Title: Sus scrofa PLIN4 (Perilipin 4)

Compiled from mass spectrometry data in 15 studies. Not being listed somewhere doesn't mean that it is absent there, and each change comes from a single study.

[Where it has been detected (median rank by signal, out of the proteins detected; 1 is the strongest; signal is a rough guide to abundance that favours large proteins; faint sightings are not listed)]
  left ventricle: #150 of 5000 (1 study)
  left atrium: #160 of 5200 (1 study)
  longissimus dorsi muscle: #160 of 5100 (1 study)
  right ventricle: #180 of 5000 (1 study)
  right atrium: #180 of 5200 (1 study)
  skeletal muscle: #230 of 1900 (2 studies, 140 to 320)
  breast: #270 of 2200 (1 study)
  heart: #360 of 2400 (1 study)
  heart: #280 of 1400 (1 study)
  heart left ventricle: #430 of 2400 (2 studies, 370 to 490)
  fermented sausage (Sus scrofa with Lactococcus lactis): #500 of 1900 (1 study)
  artery: #650 of 2100 (1 study)
  kidney: #1200 of 3300 (1 study)
  vocal fold: #950 of 1600 (1 study)
  lung: #3200 of 6100 (1 study)
  pancreas: #4800 of 6900 (1 study)

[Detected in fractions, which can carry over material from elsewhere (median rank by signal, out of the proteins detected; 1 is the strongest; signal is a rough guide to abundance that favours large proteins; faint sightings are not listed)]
  breast, decellularized extracellular matrix: #45 of 1300 (1 study)

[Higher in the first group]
  360 days vs 60 days of age [backfat of Ningxiang barrow pigs]: 2.4x (n=3)
  6 months vs 0 months old, large-body Lijiang pigs [longissimus dorsi muscle of large-body Lijiang pigs]: 4.1x (n=3)
  6 months vs 0 months old, small-body Lijiang pigs [longissimus dorsi muscle of small-body Lijiang pigs]: 2.2x (n=3)
  storage at 4 C for 15 days vs fresh [exudate from pork longissimus lumborum muscle, peptides below 10 kDa]: 3.8x (n=3)

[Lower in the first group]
  storage at 10 C for 72 hours vs fresh [exudate from pork longissimus lumborum muscle, peptides below 10 kDa]: 3.8x (n=3)
  Duchenne muscular dystrophy model (DMD exon 52 deletion) vs wild type [skeletal muscle (tibialis cranialis) of 3.5-month-old pigs]: 2.6x (n=3)